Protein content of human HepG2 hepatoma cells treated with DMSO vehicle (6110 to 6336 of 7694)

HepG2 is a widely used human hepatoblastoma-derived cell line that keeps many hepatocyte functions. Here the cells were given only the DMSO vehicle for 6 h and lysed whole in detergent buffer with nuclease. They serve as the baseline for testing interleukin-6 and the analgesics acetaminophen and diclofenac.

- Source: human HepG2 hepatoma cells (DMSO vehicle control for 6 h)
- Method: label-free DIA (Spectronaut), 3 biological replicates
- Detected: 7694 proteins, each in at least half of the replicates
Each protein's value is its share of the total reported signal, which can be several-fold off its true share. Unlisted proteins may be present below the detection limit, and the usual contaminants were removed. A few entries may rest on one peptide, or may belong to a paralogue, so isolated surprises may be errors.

Gene	Description	Amount (ppm)	Seen in
MCRS1	Microspherule protein 1	4.8	3/3
JAG1	Protein jagged-1	4.8	3/3
MT1E	Metallothionein-1E	4.8	3/3
PARP14	Protein mono-ADP-ribosyltransferase PARP14	4.8	3/3
ZYG11B	Protein zyg-11 homolog B	4.8	3/3
GORASP1	Golgi reassembly-stacking protein 1	4.8	3/3
BCL6	B-cell lymphoma 6 protein	4.8	3/3
STRA6	Receptor for retinol uptake STRA6	4.8	3/3
SLC27A3	Long-chain fatty acid transport protein 3	4.8	3/3
ST3GAL4	CMP-N-acetylneuraminate-beta-galactosamide-alpha-2,3-sialyltransferase 4	4.8	3/3
RBM38	RNA-binding protein 38	4.8	3/3
SALL1	Sal-like protein 1	4.8	3/3
TPM1	Tropomyosin alpha-1 chain	4.8	3/3
CNNM2	Metal transporter CNNM2	4.8	3/3
COMMD7	COMM domain-containing protein 7	4.8	3/3
SGK3	Serine/threonine-protein kinase Sgk3	4.8	3/3
MATK	Megakaryocyte-associated tyrosine-protein kinase	4.7	3/3
MRFAP1	MORF4 family-associated protein 1	4.7	3/3
RNASEH2C	Ribonuclease H2 subunit C	4.7	3/3
FBH1	F-box DNA helicase 1	4.7	3/3
NOMO1	BOS complex subunit NOMO1	4.7	3/3
NTAQ1	Protein N-terminal glutamine amidohydrolase	4.7	3/3
CFB	Complement factor B	4.7	3/3
CLN3	Battenin	4.7	3/3
TM2D3	TM2 domain-containing protein 3	4.7	3/3
ZNF516	Zinc finger protein 516	4.7	3/3
FRYL	Protein furry homolog-like	4.7	3/3
PRMT9	Protein arginine N-methyltransferase 9	4.7	3/3
DIPK2A	Divergent protein kinase domain 2A	4.7	3/3
BMI1	Polycomb complex protein BMI-1	4.7	3/3
RIMOC1	RAB7A-interacting MON1-CCZ1 complex subunit 1	4.7	3/3
CLK1	Dual specificity protein kinase CLK1	4.7	3/3
SRD5A3	Polyprenal reductase	4.7	3/3
KDM4B	Lysine-specific demethylase 4B	4.7	3/3
RMI1	RecQ-mediated genome instability protein 1	4.7	3/3
VPS54	Vacuolar protein sorting-associated protein 54	4.7	3/3
RHOF	Rho-related GTP-binding protein RhoF	4.7	3/3
RMDN2	Regulator of microtubule dynamics protein 2	4.7	3/3
BCL2L2	Bcl-2-like protein 2	4.7	3/3
STK32C	Serine/threonine-protein kinase 32C	4.7	3/3
MCUR1	Mitochondrial calcium uniporter regulator 1	4.7	3/3
PRPF18	Pre-mRNA-splicing factor 18	4.7	3/3
TADA1	Transcriptional adapter 1	4.7	3/3
ALKBH2	DNA oxidative demethylase ALKBH2	4.7	3/3
ITPKC	Inositol-trisphosphate 3-kinase C	4.7	3/3
POMGNT2	Protein O-linked-mannose beta-1,4-N-acetylglucosaminyltransferase 2	4.7	3/3
TESC	Calcineurin B homologous protein 3	4.7	3/3
CD276	CD276 antigen	4.7	3/3
POLE4	DNA polymerase epsilon subunit 4	4.7	3/3
ANKRD39	Ankyrin repeat domain-containing protein 39	4.7	2/3
GNPDA2	Glucosamine-6-phosphate deaminase 2	4.7	3/3
VPS37B	Vacuolar protein sorting-associated protein 37B	4.7	3/3
RMC1	Regulator of MON1-CCZ1 complex	4.7	3/3
LBX2	Transcription factor LBX2	4.7	2/3
OAS1	2'-5'-oligoadenylate synthase 1	4.7	3/3
TMEM35B	Transmembrane protein 35B	4.6	3/3
DTNBP1	Dysbindin	4.6	3/3
ZNF511	Zinc finger protein 511	4.6	3/3
KAZN	Kazrin	4.6	3/3
SMAD3	Mothers against decapentaplegic homolog 3	4.6	3/3
KHDC4	KH homology domain-containing protein 4	4.6	3/3
RC3H1	Roquin-1	4.6	3/3
MITD1	MIT domain-containing protein 1	4.6	3/3
NAB2	NGFI-A-binding protein 2	4.6	3/3
CLDN6	Claudin-6	4.6	3/3
MIF4GD	MIF4G domain-containing protein	4.6	3/3
RABGAP1L	Rab GTPase-activating protein 1-like	4.6	3/3
TRAPPC8	Trafficking protein particle complex subunit 8	4.6	3/3
HOMER3	Homer protein homolog 3	4.6	3/3
INTS8	Integrator complex subunit 8	4.6	3/3
TDRP	Testis development-related protein	4.6	3/3
KIFAP3	Kinesin-associated protein 3	4.6	3/3
FBXL20	F-box/LRR-repeat protein 20	4.6	3/3
DPP8	Dipeptidyl peptidase 8	4.6	3/3
SMG5	Nonsense-mediated mRNA decay factor SMG5	4.6	3/3
CDCA3	Cell division cycle-associated protein 3	4.6	3/3
F11	Coagulation factor XI	4.6	3/3
TMEM237	Transmembrane protein 237	4.6	3/3
SEMA4C	Semaphorin-4C	4.6	3/3
MAFG	Transcription factor MafG	4.6	3/3
PRR3	Proline-rich protein 3	4.6	3/3
TYSND1	Peroxisomal leader peptide-processing protease	4.6	3/3
FAM76A	Protein FAM76A	4.6	3/3
FAM118B	Protein FAM118B	4.5	3/3
MPV17	Mitochondrial inner membrane protein Mpv17	4.5	3/3
TLCD4	TLC domain-containing protein 4	4.5	3/3
ERCC1	DNA excision repair protein ERCC-1	4.5	3/3
IFIT5	Interferon-induced protein with tetratricopeptide repeats 5	4.5	3/3
RFXAP	Regulatory factor X-associated protein	4.5	3/3
ALG12	Dol-P-Man:Man(7)GlcNAc(2)-PP-Dol alpha-1,6-mannosyltransferase	4.5	3/3
PSMG4	Proteasome assembly chaperone 4	4.5	3/3
EDRF1	Erythroid differentiation-related factor 1	4.5	3/3
RAD54L2	Helicase ARIP4	4.5	3/3
BCAP29	B-cell receptor-associated protein 29	4.5	3/3
YPEL5	Protein yippee-like 5	4.5	3/3
DGUOK	Deoxyguanosine kinase, mitochondrial	4.5	3/3
WDR73	Integrator complex assembly factor WDR73	4.5	3/3
SEMA6B	Semaphorin-6B	4.5	3/3
GRPEL2	GrpE protein homolog 2, mitochondrial	4.5	3/3
PRKAB2	5'-AMP-activated protein kinase subunit beta-2	4.5	3/3
PARM1	Prostate androgen-regulated mucin-like protein 1	4.5	3/3
DNAJC30	DnaJ homolog subfamily C member 30, mitochondrial	4.5	3/3
AP1S3	AP-1 complex subunit sigma-3	4.5	3/3
FAM241A	Uncharacterized protein FAM241A	4.5	3/3
RNF138	E3 ubiquitin-protein ligase RNF138	4.5	3/3
ANKRD52	Serine/threonine-protein phosphatase 6 regulatory ankyrin repeat subunit C	4.5	3/3
ZNF780B	Zinc finger protein 780B	4.5	3/3
TMEM65	Transmembrane protein 65	4.5	3/3
KALRN	Kalirin	4.5	3/3
NMNAT3	Nicotinamide/nicotinic acid mononucleotide adenylyltransferase 3	4.5	3/3
MED26	Mediator of RNA polymerase II transcription subunit 26	4.5	3/3
RBM47	RNA-binding protein 47	4.5	3/3
SLC35F6	Solute carrier family 35 member F6	4.5	3/3
SIDT2	SID1 transmembrane family member 2	4.5	3/3
SPAG1	Sperm-associated antigen 1	4.5	3/3
PHLPP1	PH domain leucine-rich repeat-containing protein phosphatase 1	4.5	3/3
TMEM39A	Transmembrane protein 39A	4.5	3/3
ARL5A	ADP-ribosylation factor-like protein 5A	4.4	3/3
SP110	Sp110 nuclear body protein	4.4	3/3
PLCXD1	PI-PLC X domain-containing protein 1	4.4	3/3
NEPRO	Nucleolus and neural progenitor protein	4.4	3/3
SPRYD3	SPRY domain-containing protein 3	4.4	3/3
PTPRG	Receptor-type tyrosine-protein phosphatase gamma	4.4	3/3
MMACHC	Cyanocobalamin reductase / alkylcobalamin dealkylase	4.4	3/3
KIF3B	Kinesin-like protein KIF3B	4.4	3/3
SIK3	Serine/threonine-protein kinase SIK3	4.4	3/3
PHLDA1	Pleckstrin homology-like domain family A member 1	4.4	3/3
NSRP1	Nuclear speckle splicing regulatory protein 1	4.4	3/3
KCTD21	BTB/POZ domain-containing protein KCTD21	4.4	3/3
LIN9	Protein lin-9 homolog	4.4	3/3
PMS2P11	Putative postmeiotic segregation increased 2-like protein 11	4.4	3/3
WDR83OS	PAT complex subunit Asterix	4.4	3/3
PHLDB3	Pleckstrin homology-like domain family B member 3	4.4	3/3
GATA6	Transcription factor GATA-6	4.4	3/3
EPB41L4B	Band 4.1-like protein 4B	4.4	3/3
ELF2	ETS-related transcription factor Elf-2	4.4	3/3
RFX5	DNA-binding protein RFX5	4.4	3/3
TBC1D22B	TBC1 domain family member 22B	4.4	3/3
UNC93B1	Protein unc-93 homolog B1	4.4	3/3
THAP12	52 kDa repressor of the inhibitor of the protein kinase	4.4	3/3
DONSON	Protein downstream neighbor of Son	4.4	3/3
NAV2	Neuron navigator 2	4.4	3/3
RAB29	Ras-related protein Rab-7L1	4.4	3/3
MTG2	Mitochondrial ribosome-associated GTPase 2	4.4	3/3
ZBTB33	Transcriptional regulator Kaiso	4.4	3/3
MBD1	Methyl-CpG-binding domain protein 1	4.4	3/3
DVL1	Segment polarity protein dishevelled homolog DVL-1	4.4	3/3
KLHL42	Kelch-like protein 42	4.4	3/3
ZHX3	Zinc fingers and homeoboxes protein 3	4.4	3/3
TRAFD1	TRAF-type zinc finger domain-containing protein 1	4.4	3/3
NPNT	Nephronectin	4.4	3/3
TTC3	E3 ubiquitin-protein ligase TTC3	4.3	3/3
SRF	Serum response factor	4.3	3/3
VPS37A	Vacuolar protein sorting-associated protein 37A	4.3	3/3
N4BP1	NEDD4-binding protein 1	4.3	3/3
STK11IP	Serine/threonine-protein kinase 11-interacting protein	4.3	3/3
GDPD5	Glycerophosphodiester phosphodiesterase domain-containing protein 5	4.3	3/3
WASH6P	WAS protein family homolog 6	4.3	3/3
GID4	Glucose-induced degradation protein 4 homolog	4.3	3/3
KDELR1	ER lumen protein-retaining receptor 1	4.3	3/3
AGGF1	Angiogenic factor with G patch and FHA domains 1	4.3	3/3
KMT2D	Histone-lysine N-methyltransferase 2D	4.3	3/3
DNAJB2	DnaJ homolog subfamily B member 2	4.3	3/3
NME7	Nucleoside diphosphate kinase homolog 7	4.3	3/3
XPO6	Exportin-6	4.3	3/3
TSC22D2	TSC22 domain family protein 2	4.3	3/3
PJA2	E3 ubiquitin-protein ligase Praja-2	4.3	3/3
C6orf89	Bombesin receptor-activated protein C6orf89	4.3	3/3
PASK	PAS domain-containing serine/threonine-protein kinase	4.3	3/3
IL6ST	Interleukin-6 receptor subunit beta	4.3	3/3
CMTM4	CKLF-like MARVEL transmembrane domain-containing protein 4	4.3	3/3
KLHL22	Kelch-like protein 22	4.3	3/3
RHBDD2	Rhomboid domain-containing protein 2	4.3	3/3
ABR	Active breakpoint cluster region-related protein	4.3	3/3
WWC2	Protein WWC2	4.3	3/3
RAD51C	DNA repair protein RAD51 homolog 3	4.3	3/3
SERPINI1	Neuroserpin	4.3	3/3
POLR3H	DNA-directed RNA polymerase III subunit RPC8	4.3	3/3
GOLGA7	Golgin subfamily A member 7	4.2	3/3
ZDHHC3	Palmitoyltransferase ZDHHC3	4.2	3/3
ST3GAL2	CMP-N-acetylneuraminate-beta-galactosamide-alpha-2,3-sialyltransferase 2	4.2	3/3
VPS50	Syndetin	4.2	3/3
UBN2	Ubinuclein-2	4.2	3/3
MED31	Mediator of RNA polymerase II transcription subunit 31	4.2	3/3
UPRT	Uracil phosphoribosyltransferase homolog	4.2	3/3
INO80	Chromatin-remodeling ATPase INO80	4.2	3/3
PRDM10	PR domain zinc finger protein 10	4.2	3/3
PCGF6	Polycomb group RING finger protein 6	4.2	3/3
CENPA	Histone H3-like centromeric protein A	4.2	3/3
YBEY	Endoribonuclease YbeY	4.2	3/3
ERCC8	DNA excision repair protein ERCC-8	4.2	3/3
PROSER2	Proline and serine-rich protein 2	4.2	3/3
GRK6	G protein-coupled receptor kinase 6	4.2	3/3
FAM83G	Protein FAM83G	4.2	3/3
USP6NL	USP6 N-terminal-like protein	4.2	3/3
ZNF740	Zinc finger protein 740	4.2	3/3
PEX16	Peroxisomal membrane protein PEX16	4.2	3/3
TMEM102	Transmembrane protein 102	4.2	3/3
SOX6	Transcription factor SOX-6	4.2	3/3
TXNDC16	Thioredoxin domain-containing protein 16	4.2	3/3
ABCC6	ATP-binding cassette sub-family C member 6	4.2	3/3
ST7	Suppressor of tumorigenicity 7 protein	4.2	3/3
POMK	Protein O-mannose kinase	4.2	3/3
PLXND1	Plexin-D1	4.2	3/3
RPL22L1	Ribosomal protein eL22-like	4.2	3/3
MED13	Mediator of RNA polymerase II transcription subunit 13	4.2	3/3
GPATCH2	G patch domain-containing protein 2	4.2	3/3
TAPBPL	Tapasin-related protein	4.2	3/3
F7	Coagulation factor VII	4.2	3/3
ZBTB43	Zinc finger and BTB domain-containing protein 43	4.2	3/3
TTC14	Tetratricopeptide repeat protein 14	4.2	3/3
PUS3	tRNA pseudouridine(38/39) synthase	4.2	3/3
BAG4	BAG family molecular chaperone regulator 4	4.1	3/3
SLC35A1	CMP-sialic acid transporter	4.1	3/3
CHTF18	Chromosome transmission fidelity protein 18 homolog	4.1	3/3
TOP3B	DNA topoisomerase 3-beta-1	4.1	3/3
DCAF15	DDB1- and CUL4-associated factor 15	4.1	3/3
GTF2H3	General transcription factor IIH subunit 3	4.1	3/3
NUS1	Dehydrodolichyl diphosphate synthase complex subunit NUS1	4.1	3/3
ZKSCAN8	Zinc finger protein with KRAB and SCAN domains 8	4.1	3/3
CCDC38	Coiled-coil domain-containing protein 38	4.1	2/3
WDR44	WD repeat-containing protein 44	4.1	3/3
PAFAH2	Platelet-activating factor acetylhydrolase 2, cytoplasmic	4.1	3/3
ZFYVE27	Protrudin	4.1	3/3
BACH1	Transcription regulator protein BACH1	4.1	3/3
EEPD1	Endonuclease/exonuclease/phosphatase family domain-containing protein 1	4.1	3/3
CHURC1	Protein Churchill	4.1	3/3